# Unique cartilage matrix-associated protein (Ucma), Mus musculus

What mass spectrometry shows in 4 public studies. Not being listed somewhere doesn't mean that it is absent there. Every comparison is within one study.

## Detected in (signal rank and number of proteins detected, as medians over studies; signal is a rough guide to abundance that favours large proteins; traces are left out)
cerebrospinal fluid: #380 of 1900 (3 studies, 360 to 710)
blood plasma: #940 of 2400 (1 study)

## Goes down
cerebrospinal fluid of 3-month-old C57BL/6J mice | pexidartinib (PLX3397) microglia depletion vs untreated control | 1.6× (n=9)